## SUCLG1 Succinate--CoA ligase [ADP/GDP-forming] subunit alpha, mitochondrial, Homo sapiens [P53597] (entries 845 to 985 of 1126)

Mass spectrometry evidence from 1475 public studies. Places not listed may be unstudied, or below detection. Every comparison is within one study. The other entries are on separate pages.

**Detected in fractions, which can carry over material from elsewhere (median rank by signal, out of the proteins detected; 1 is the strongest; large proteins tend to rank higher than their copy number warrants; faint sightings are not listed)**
  HAP1 cells, mitochondria	no. 200 of 2700 (1 study)
  K562 cells, mitochondria soluble fraction	no. 180 of 2200 (1 study)
  substantia nigra, synaptosomes	no. 130 of 1100 (1 study)
  frontal cortex, sarkosyl-insoluble fraction	no. 190 of 2100 (1 study)
  fibroblasts, mitochondria	no. 220 of 2300 (1 study)
  HEK293 cells, mitochondria	no. 270 of 2900 (7 studies, 98 to 890)
  kidney tubulointerstitium, extracellular matrix-enriched fraction	no. 200 of 1500 (1 study)
  U2OS cells, mitochondrial membranes	no. 310 of 3600 (1 study)
  MDA-MB-231 cells, membranes	no. 340 of 4300 (1 study)
  U2OS cells, mitochondria-enriched membranes	no. 330 of 3900 (1 study)
  skeletal muscle, mitochondria-enriched fraction	no. 180 of 1100 (1 study)
  glomerulus, cellular fraction	no. 260 of 2300 (1 study)
  liver, RIPA-insoluble fraction	no. 210 of 1600 (1 study)
  SH-SY5Y cells, mitochondria	no. 300 of 3000 (1 study)
  fibroblasts, mitochondria-enriched membranes	no. 310 of 3100 (1 study)
  brain white matter, myelin	no. 400 of 4600 (1 study)
  liver, low-speed pellet	no. 380 of 3600 (1 study)
  HEK293T cells, mitochondria	no. 350 of 2800 (3 studies, 92 to 390)
  glioblastoma cells, mitochondria-associated membranes	no. 580 of 7500 (1 study)
  liver, RIPA-soluble fraction	no. 320 of 2200 (1 study)
  induced pluripotent stem cells, mitochondria-enriched membranes	no. 390 of 3300 (1 study)
  spinal cord, insoluble fraction	no. 180 of 690 (1 study)
  kidney tubulointerstitium, cellular fraction	no. 330 of 2000 (1 study)
  kidney organoids, cellular fraction	no. 480 of 4100 (1 study)
  retina, RIPA buffer extract	no. 510 of 4600 (1 study)
  HEK293F cells, cytoplasm	no. 580 of 5700 (1 study)
  cerebral cortex, synaptoneurosomes	no. 570 of 5400 (1 study)
  kidney organoids, extracellular matrix	no. 460 of 3500 (1 study)
  adipocytes, mitochondria	no. 360 of 2000 (1 study)
  glomerulus, extracellular matrix-enriched fraction	no. 260 of 1100 (1 study)
  retina, lysis buffer extract	no. 570 of 4400 (1 study)
  foreskin fibroblasts, cytoplasm	no. 660 of 5900 (1 study)
  gastric mucus, mucus	no. 270 of 970 (1 study)
  16HBE14o- cells, microvesicles	no. 540 of 3800 (1 study)
  U2OS cells, mitochondria	no. 410 of 2100 (1 study)
  umbilical vein endothelial cells, mitochondria	no. 500 of 2900 (1 study)
  MCF7 cells, membrane and organelle fraction	no. 420 of 1800 (1 study)
  frontal cortex, aggregate-depleted supernatant	no. 390 of 1500 (1 study)
  AMO-1 cells, cell surface	no. 500 of 2400 (2 studies, 430 to 580)
  engineered vascular tissue, ECM-enriched extract (guanidine)	no. 920 of 7800 (1 study)
  substantia nigra, neuromelanin granules	no. 440 of 1800 (1 study)
  pancreatic stellate cells, cell surface	no. 440 of 1800 (1 study)
  metastatic melanoma tissue, extracellular vesicles	no. 840 of 6000 (1 study)
  cerebral cortex, microvessels	no. 840 of 6100 (1 study)
  Caco-2 cells, membranes	no. 560 of 2600 (1 study)
  HEK293F cells, microsomes	no. 660 of 3500 (1 study)
  HEK293 cells, nucleoplasm	no. 680 of 3700 (2 studies, 420 to 950)
  umbilical vein endothelial cells, mitochondria (Homo sapiens with Acinetobacter baumannii)	no. 570 of 2600 (1 study)
  iPSC-derived cortical neurons, insoluble fraction	no. 700 of 3200 (1 study)
  Caco-2 cells, culture medium	no. 560 of 2000 (1 study)
  retinal pigment epithelium, mitochondria-enriched fraction	no. 820 of 4100 (1 study)
  fibroblasts, organelles	no. 1000 of 6700 (1 study)
  angular gyrus, sarkosyl-insoluble fraction	no. 1100 of 7500 (1 study)
  HEK293 cells, soluble fraction	no. 880 of 4300 (1 study)
  IMR-90 cells, insoluble fraction	no. 1200 of 7300 (1 study)
  PC-3 cells, membranes	no. 950 of 4600 (1 study)
  HEK293 cells, exported nanoparticle-condensate complexes	no. 720 of 2500 (1 study)
  engineered vascular tissue, soluble extract	no. 1300 of 8100 (1 study)
  HCT116 cells, cytoplasm	no. 830 of 3200 (1 study)
  fibroblasts, organelles (Homo sapiens with Murine respirovirus)	no. 1200 of 6700 (1 study)
  brain microvascular endothelial cells, extracellular vesicles	no. 820 of 2900 (1 study)
  vascular smooth muscle cells, extracellular vesicles	no. 960 of 3900 (1 study)
  white matter, extracellular vesicles	no. 940 of 3500 (1 study)
  LAPC-4 cells, extracellular vesicles	no. 1200 of 5600 (1 study)
  16HBE14o- cells, microvesicles (Homo sapiens with Mycobacteroides abscessus)	no. 1200 of 4500 (1 study)
  K562 cells, NP-40-soluble fraction	no. 1300 of 5400 (1 study)
  IMR-90 cells, soluble fraction	no. 1500 of 7100 (1 study)
  fibroblasts, nucleus	no. 1500 of 6600 (1 study)
  BEAS-2B cells, cytoplasm	no. 1100 of 3800 (1 study)
  fibroblasts, nucleus (Homo sapiens with Murine respirovirus)	no. 1600 of 6600 (1 study)
  BLaER1 cells, chromatin	no. 1400 of 4800 (1 study)

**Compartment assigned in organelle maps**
  mitochondrion	U2OS cells, NCI-H1975 cells, NCI-H2009 cells, Flp-In 293 cells, MRC-5 cells, fibroblasts, HFFF2 cells, liver, HEK293 cells, SGBS adipocytes, THP-1 cells, iNeurons, iPSC-CMs, A549 cells

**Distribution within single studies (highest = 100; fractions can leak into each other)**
  SK-BR-3 cells 100, HCC1569 cells 73, MCF7 cells 70, HCC1937 cells 67, down to BT-549 cells 39
  HCC1419 cells 100, T47D cells 84, MCF7 cells 81, BT-20 cells 71, down to MDA-MB-157 cells 57
  hepatocytes 100, Kupffer cells 38, hepatic stellate cells 7, liver sinusoidal endothelial cells 6
  foreskin fibroblasts 100, induced pluripotent stem cells 57, embryoid bodies 57
  HT-29 cells 100, RKO cells 63, induced pluripotent stem cells 46
  EBV B lymphoblastoid cells cell surface 100, RS4;11 cells cell surface 53, BV-173 cells cell surface 28, TOM-1 cells cell surface 27, down to REH cells cell surface 19
  HL-60 cells 100, ML-2 cells 64, PLB-985 cells 64, Kasumi-1 cells 61, down to UT-7 cells 24
  TALL-104 cells 100, MN-60 cells 73, Kasumi-10 cells 73, COG-LL-356h cells 72, down to NALM-6 cells 35
  TT cells 100, SU.86.86 cells 99, KYSE-270 cells 67, COR-L24 cells 38
  foreskin fibroblasts 100, embryonic stem cells 51, 2102Ep cells 44
  Caco-2 cells membranes 100, SK-BR-3 cells membranes 18, PNT2 cells membranes 4
  NUGC cells 100, MKN cells 26, HFE cells 13
  fractions of trophectoderm stem cells: nanovesicles 100, whole 46
  adipocytes 100, white adipose tissue 36, stromal vascular fraction 33
  SW1990 cells 100, PANC-1 cells 61, AsPC-1 cells 52, MIA PaCa-2 cells 47, down to Panc 10.05 cells 37
  PLC/PRF/5 cells 100, HepG2 cells 100, SNU-182 cells 90, HuH-1 cells 82, down to PH5CH-LTm cells 28
  NCI-H1437 cells culture medium 100, NCI-H1975 cells culture medium 42, NCI-H23 cells culture medium 30
  KURAMOCHI cells 100, CaOV3 cells 74, IGROV1 cells 66, SK-OV-3 cells 64, down to JHOC-5 cells 40
  fractions of neural stem cells: cytosol 100, whole 85, nucleus 18
  NOMO-1 cells 100, K562 cells 48, MOLM-16 cells 46
  MCF10A cells 100, MDA-MB-231 cells 21, BT-549 cells 20
  terminal ileum 100, proximal colon 56, distal colon 43
  fractions of HEK293T cells: whole 100, REEP5-positive ER membrane vesicles 73, microsomes 44
  fractions of HEK293T cells: whole 100, SEC61b-positive ER membrane vesicles 54, microsomes 30
  fractions of MDA-MB-231 cells: motile vesicles 100, blebbisomes 41, large extracellular vesicles 30, small extracellular vesicles 4

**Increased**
  22Rv1 prostate cancer cells vs benign RWPE-1 cells, both in MEM, in human 22Rv1 prostate cancer cells vs human RWPE-1 benign prostate epithelial cells: 1.8-fold (n=3)
  vemurafenib (24 h) vs untreated, in human A375 melanoma cells: 1.7-fold (n=3)
  adipogenic differentiation (14 days) vs undifferentiated, in human bone marrow-derived mesenchymal stromal cells expanded in culture: 2.1-fold (n=5)
  neurons vs neural progenitor cells, in cortical neurons differentiated from human induced pluripotent stem cells vs neural progenitor cells differentiated from human induced pluripotent stem cells: 2-fold (n=6)
  cortical organoids (IDMA medium) vs undifferentiated iPSCs, in 10-week cortical organoids differentiated from human induced pluripotent stem cells vs human induced pluripotent stem cells (UCLiOO017-A-1 line): 3.1-fold (n=3)
  cortical organoids (BrainPhys medium) vs undifferentiated iPSCs, in 10-week cortical organoids differentiated from human induced pluripotent stem cells vs human induced pluripotent stem cells (UCLiOO017-A-1 line): 6.6-fold (n=3)
  30 days of differentiation vs undifferentiated stem cells, in human neocortex-derived neuroepithelial stem cell cultures: 1.8-fold (n=3)
  60 days of differentiation vs undifferentiated stem cells, in human neocortex-derived neuroepithelial stem cell cultures: 2.7-fold (n=3)
  90 days of differentiation vs undifferentiated stem cells, in human neocortex-derived neuroepithelial stem cell cultures: 2.6-fold (n=3)
  120 days of differentiation vs undifferentiated stem cells, in human neocortex-derived neuroepithelial stem cell cultures: 2.7-fold (n=2)
  rosiglitazone vs solvent control, in adipocytes differentiated in culture from stromal vascular fraction cells of human subcutaneous adipose tissue: 5.4-fold (n=7)
  Barrett's esophagus vs normal esophagus, in esophageal biopsies from humans: 3.6-fold (n=5)
  eosinophilic esophagitis vs healthy control, in esophageal epithelial biopsies from adults: 1.6-fold (n=10)
  gefitinib-resistant HCC827/GR vs parental HCC827, in human HCC827 lung adenocarcinoma cells: 2.3-fold (n=3)
  day 11 vs day 7 of culture, in human hematopoietic stem cells cultured ex vivo: 1.5-fold (n=4)
  day 12 of hepatogenic differentiation vs day 0 undifferentiated, in human induced pluripotent stem cells undergoing hepatogenic differentiation: 2.1-fold (n=4)
  day 12 of HC3X differentiation vs day 0 undifferentiated, in human induced pluripotent stem cells undergoing hepatogenic differentiation: 4.5-fold (n=4)
  day 20 of HC3X differentiation vs day 0 undifferentiated, in human induced pluripotent stem cells undergoing hepatogenic differentiation: 5.4-fold (n=4)
  narciclasine (24 h) vs DMSO, in human HMC3 microglial cells: 2.1-fold (n=3)
  Torin2 (24 h) vs DMSO, in human HMC3 microglial cells: 2.1-fold (n=3)
  MERS-CoV infection (24 h) vs mock, in human Huh7 hepatoma cells: 1.4-fold (n=3)
  day 7 vs day 0 of differentiation, in human imBMEP-A immortalized bone marrow erythroid progenitor cells: 1.8-fold (n=8)
  PHLDA1 silencing vs control shRNA, in human IMR-32 neuroblastoma cells stably transduced with shRNA lentivirus: 1.6-fold (n=5)
  induced hepatocytes vs iPSCs, both control, in induced hepatocytes differentiated from human iPSCs in culture vs human induced pluripotent stem cells: 2.7-fold (n=5)
  Ngn2-induced neurons (18 days) vs hiPSCs, in human hiPSC-derived Ngn2-induced neurons vs human hiPSCs: 3.2-fold (n=2)
  day 1 vs day 0 of neuronal differentiation, in H9 human embryonic stem cells differentiating into induced neurons by NGN2 induction: 1.4-fold (n=2)
  day 2 vs day 0 of neuronal differentiation, in H9 human embryonic stem cells differentiating into induced neurons by NGN2 induction: 1.7-fold (n=2)
  day 4 vs day 0 of neuronal differentiation, in H9 human embryonic stem cells differentiating into induced neurons by NGN2 induction: 1.9-fold (n=2)
  day 6 vs day 0 of neuronal differentiation, in H9 human embryonic stem cells differentiating into induced neurons by NGN2 induction: 1.7-fold (n=2); this study has 3 more such comparisons
  9 days of differentiation vs undifferentiated iPSCs, in human iPSC-derived NGN2-induced glial-free excitatory neurons (igNeurons) differentiated from iPSCs: 2.3-fold (n=3)
  day 40 neurons vs undifferentiated iPSCs, in human iPSC-derived NGN2-induced glial-free excitatory neurons (igNeurons) differentiated from iPSCs: 5.4-fold (n=3)
  day 7 of neuronal induction vs undifferentiated iPSCs, in human iPSC-derived cells carrying doxycycline-inducible NGN2, cultured feeder-free: 2.2-fold (n=3)
  day 14 of neuronal induction vs undifferentiated iPSCs, in human iPSC-derived cells carrying doxycycline-inducible NGN2, cultured feeder-free: 2.4-fold (n=3)
  aneurysm tissue without thrombus vs control aorta, in infrarenal abdominal aorta tissue from human adults: 1.5-fold (n=5)
  JC polyomavirus infection (day 28) vs mock infection, in small extracellular vesicles from the supernatant of human iPSC-derived astrocytes: 1.7-fold (n=4)
  day 60 vs day 5 of maturation, wild type, in human iPSC-derived cardiomyocytes: 11-fold (n=3)
  day 60 vs day 5 of maturation, cTnC D65A mutant, in human iPSC-derived cardiomyocytes: 4.4-fold (n=3)
  iPSC-derived endothelial cells (day 21) vs undifferentiated iPSCs, in human iPSC-derived endothelial cells vs human induced pluripotent stem cells: 2-fold (n=3)
  day 17 of differentiation vs day 0, in human induced pluripotent stem cells differentiated into keratinocytes in culture: 2.2-fold (n=5)
  day 3 of neuronal differentiation vs undifferentiated iPSCs, in human KOLF2.1J iPSCs differentiated into neurons in culture: 1.7-fold (n=5)
  day 7 of neuronal differentiation vs undifferentiated iPSCs, in human KOLF2.1J iPSCs differentiated into neurons in culture: 2.2-fold (n=5)
  day 10 of neuronal differentiation vs undifferentiated iPSCs, in human KOLF2.1J iPSCs differentiated into neurons in culture: 2.1-fold (n=5)
  day 14 of neuronal differentiation vs undifferentiated iPSCs, in human KOLF2.1J iPSCs differentiated into neurons in culture: 2.4-fold (n=5); this study has 2 more such comparisons
  day 1 vs day 0 of doxycycline-induced NGN3 differentiation, in human NGN3-inducible iPSC-derived neurons (NGN3m line) differentiated in culture: 1.6-fold (n=3)